## CTHT_0000630, Tryptophan synthase, Chaetomium thermophilum [G0RYU7]

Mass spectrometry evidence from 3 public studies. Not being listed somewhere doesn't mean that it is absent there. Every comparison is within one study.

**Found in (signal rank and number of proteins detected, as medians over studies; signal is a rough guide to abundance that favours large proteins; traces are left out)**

cultured cells  rank 260 of 5000 (1 study)
mycelium  rank 310 of 3700 (1 study)

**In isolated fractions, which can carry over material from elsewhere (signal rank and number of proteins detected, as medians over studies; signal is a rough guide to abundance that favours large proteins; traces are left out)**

cultured cells, high-molecular-weight SEC fractions  rank 650 of 3000 (1 study)